**Sus scrofa SDS (L-serine ammonia-lyase)**

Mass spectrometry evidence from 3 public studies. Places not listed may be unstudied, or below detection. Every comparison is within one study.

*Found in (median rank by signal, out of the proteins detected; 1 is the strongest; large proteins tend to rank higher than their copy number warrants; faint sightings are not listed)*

airway leukocytes — #1300 of 2400 (1 study)
lung — #1900 of 4600 (1 study)

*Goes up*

endpoint after lavage and harmful ventilation vs before injury, in lung biopsies of anaesthetised Yorkshire pigs: 3.5-fold (n=2)